Flavobacterium johnsoniae Signal recognition particle protein (ffh) [A5FNE4]

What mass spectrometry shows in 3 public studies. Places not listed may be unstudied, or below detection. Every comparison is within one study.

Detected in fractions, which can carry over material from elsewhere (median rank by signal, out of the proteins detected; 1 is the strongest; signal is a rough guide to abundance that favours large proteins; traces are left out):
* cultured cells, membranes: #110 of 1700 (2 studies, 90 to 120)
* cultured cells, outer membrane: #240 of 1800 (1 study)
* cultured cells, soluble fraction: #300 of 2400 (1 study)